PA14_67440 – Putative chlorohydrolase in Pseudomonas aeruginosa [A0A0H2ZIU2]

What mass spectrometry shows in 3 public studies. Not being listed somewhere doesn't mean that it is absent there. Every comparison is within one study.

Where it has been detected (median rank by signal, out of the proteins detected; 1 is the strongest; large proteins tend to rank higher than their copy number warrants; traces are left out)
- pellicle biofilm  #67 of 1800 (1 study)

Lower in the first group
- 10 µM calprotectin vs untreated [Pseudomonas aeruginosa PA14 cells grown in metal-replete chemically defined medium]: 1.6-fold (n=5)
- nutrient-replete growth vs 48 h nitrogen starvation [Pseudomonas aeruginosa UCBPP-PA14 cells in MOPS minimal medium]: 2.8-fold (n=4)